**Acetyl-coenzyme A carboxylase carboxyl transferase subunit alpha (accA), Streptococcus pneumoniae**

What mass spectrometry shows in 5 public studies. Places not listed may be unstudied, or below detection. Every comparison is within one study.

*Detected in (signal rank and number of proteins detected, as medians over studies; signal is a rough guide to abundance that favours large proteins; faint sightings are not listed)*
- cultured cells [#260 of 1100 (4 studies, 220 to 370)]

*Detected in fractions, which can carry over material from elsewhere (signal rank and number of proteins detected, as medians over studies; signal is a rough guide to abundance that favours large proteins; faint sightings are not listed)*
- cultured cells, extracellular vesicles [#140 of 660 (1 study)]

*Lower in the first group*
- cultures of Streptococcus pneumoniae strain 4559 | RPMI with glucose vs serum | 1.9-fold (n=6)
- cultures of Streptococcus pneumoniae strain 4559 | RPMI with galactose vs serum | 2-fold (n=6)
- cultures of Streptococcus pneumoniae strain 947 | RPMI with glucose vs serum | 2.1-fold (n=6)
- cultures of Streptococcus pneumoniae strain 947 | RPMI with galactose vs serum | 2.2-fold (n=6)
- Streptococcus pneumoniae serotype 2 strain D39 cells | SPD_0839 overexpression vs empty plasmid control | 1.8-fold (n=3)